**Dhrs3 – Dehydrogenase/reductase (SDR family) member 3, Rattus norvegicus [Q3B7V0]**

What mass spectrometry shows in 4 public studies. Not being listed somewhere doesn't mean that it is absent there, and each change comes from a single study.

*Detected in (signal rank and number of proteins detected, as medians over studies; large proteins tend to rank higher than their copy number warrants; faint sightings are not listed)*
- liver  no. 2300 of 4100 (3 studies, 2200 to 2300)
- glomerulus  no. 3400 of 6200 (1 study)
- kidney tubules  no. 3500 of 5900 (1 study)